Homo sapiens Homeobox protein Hox-A10 (HOXA10)

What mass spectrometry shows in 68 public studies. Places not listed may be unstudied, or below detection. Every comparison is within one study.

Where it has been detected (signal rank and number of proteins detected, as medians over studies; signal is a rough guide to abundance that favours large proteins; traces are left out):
- CD34+ bone marrow cells	no. 490 of 4100 (1 study)
- THP-1 cells	no. 2600 of 6000 (5 studies, 2500 to 3500)
- NCI-H660 cells	no. 3300 of 9500 (1 study)
- kidney organoids	no. 2100 of 3500 (1 study)
- AML blasts	no. 2800 of 5800 (2 studies, 2400 to 3200)
- MV4-11 cells	no. 3400 of 6700 (4 studies, 2300 to 5600)
- leukemic stem/progenitor cells	no. 3700 of 7800 (1 study)
- HEK293 cells	no. 3900 of 7300 (17 studies, middle half 3600 to 4900)
- T-REx-293 cells	no. 4300 of 8900 (1 study)
- RS4;11 cells	no. 3600 of 5800 (1 study)
- mesangial cells	no. 4000 of 6800 (1 study)
- HEK293T cells	no. 4200 of 7400 (8 studies, middle half 3800 to 4700)
- tumor	no. 3900 of 6200 (1 study)
- HAP1 cells	no. 4700 of 7900 (4 studies, 4600 to 6200)
- HPAC cells	no. 4300 of 6100 (1 study)
- mobilized peripheral blood CD34+ cells	no. 5200 of 8300 (1 study)
- Merkel cell carcinoma xenograft tumor (Homo sapiens with Mus musculus)	no. 6100 of 11000 (1 study)
- HT-29 cells	no. 5800 of 9400 (2 studies, 4900 to 6700)

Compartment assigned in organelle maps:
- nucleus	NCI-H1568 cells, NCI-H1975 cells, NCI-H2009 cells, HEK293 cells

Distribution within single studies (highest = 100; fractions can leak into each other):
- KOPN-8 cells 100, BE-13 cells 17, PEER cells 16, COG-LL-356h cells 16, down to NALM-6 cells 3
- NOMO-1 cells 100

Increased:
- heat shock vs control, in crude chromatin fraction of human HEK293 cells: 3x (n=3)
- heat shock followed by recovery vs control, in crude chromatin fraction of human HEK293 cells: 1.9x (n=3)
- chronic heat stress 39 °C for 1 day vs 37 °C, wild type, in human HEK293T cells: 2x (n=3)
- chronic heat stress 39 °C for 1 day vs 37 °C, Hsp90β knockout, in human HEK293T cells: 1.5x (n=3)
- chronic heat stress 39 °C for 4 days vs 37 °C, Hsp90β knockout, in human HEK293T cells: 1.7x (n=3)
- ONECUT2 induction with doxycycline vs uninduced, in human NCI-H510 small cell lung cancer cells with doxycycline-inducible ONECUT2: 2.6x (n=4)

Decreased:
- covalent PIN1 inhibitor CL41 vs DMSO, in cultured human cells: 1.7x (n=2)
- ATP5F1B knockout vs wild type, in human HEK293 cells: 1.8x (n=3)
- hypoxia (1% O2, 1 week) vs normoxia (21% O2), in human HEK293 wild-type cells: 3.9x (n=3)
- cysteine-free medium vs complete medium (24 h), in human HEK293T cells: 1.7x (n=4)
- MG132 vs DMSO in cysteine-free medium, in human HEK293T cells: 2.2x (n=4)
- MLN4924 vs DMSO in cysteine-free medium, in human HEK293T cells: 1.5x (n=4)
- 14 days on 2D polystyrene vs day 0, in CD34-positive hematopoietic stem cells from mobilized peripheral blood of healthy donors, expanded in vitro: 6.5x (n=4)
- 14 days on 3D PDMS scaffolds vs day 0, in CD34-positive hematopoietic stem cells from mobilized peripheral blood of healthy donors, expanded in vitro: 6.6x (n=4)
- 10 µM DUBTAC A1 (48 h) vs DMSO, in human Huh7 cells: 2.1x (n=3)
- PMA-differentiated M0 macrophages vs undifferentiated THP-1 monocytes, in PMA-differentiated human THP-1 macrophages vs human THP-1 cells: quantified only in THP-1 monocytes (n=3)

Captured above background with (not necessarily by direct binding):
- BirA*-ARGLU1 pull-down vs BirA* alone, both vehicle-treated, in BioID streptavidin pull-downs of BirA*-ARGLU1 from human Flp-In T-REx 293 cells vs streptavidin pull-downs of BirA* control from human Flp-In T-REx 293 cells: quantified only in ARGLU1 vehicle (n=2)
- BirA*-GR pull-down vs BirA* alone, both with dexamethasone, in BioID streptavidin pull-downs of BirA*-GR from human Flp-In T-REx 293 cells vs streptavidin pull-downs of BirA* control from human Flp-In T-REx 293 cells: quantified only in GR Dex (n=2)
- EHMT2-BirA*Flag pull-down vs BirA*Flag alone, in streptavidin pull-downs from human HEK293 cells: quantified only in EHMT2 BioID (n=3)
- GFP-NRBP1 pull-down vs wild-type cells (no GFP), untreated, in anti-GFP pull-downs from human HEK293 cells: 2.2x (n=5, technical repeats)
- eGFP-FAN1 pull-down vs parental cells without GFP-FAN1, in GFP-Trap pull-downs from nuclear-enriched extracts of human HEK293 Flp-In T-REx cells: 3.1x (n=4)
- nucleosome pull-down vs empty beads, in streptavidin-bead pull-downs from human HEK293T cell lysate: quantified only in nucleosome (n=3)
- chromatosome (unmodified H1.2) pull-down vs empty beads, in streptavidin-bead pull-downs from human HEK293T cell lysate: quantified only in chromatosome unmodified (n=3)
- MAFG miniTurbo pull-down (DMSO) vs NLS-miniTurbo control, in streptavidin pull-downs of biotinylated proteins from human HEK293T cells expressing miniTurbo fusions: quantified only in MAFG DMSO (n=2)
- double-stranded ISD vs single-stranded ISD DNA, in nucleic acid affinity pull-downs from lysates of human THP-1 cells: 120x (n=3)
- H3K9me3-targeted ProtA-Turbo vs IgG-targeted control, in streptavidin pull-downs after antibody-targeted ProtA-Turbo biotinylation in human U937 cells: 2.8x (n=3)

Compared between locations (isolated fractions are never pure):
- nuclear fraction vs cytoplasmic fraction, in Homo sapiens HEK293F cells: quantified only in nucleus input (n=4)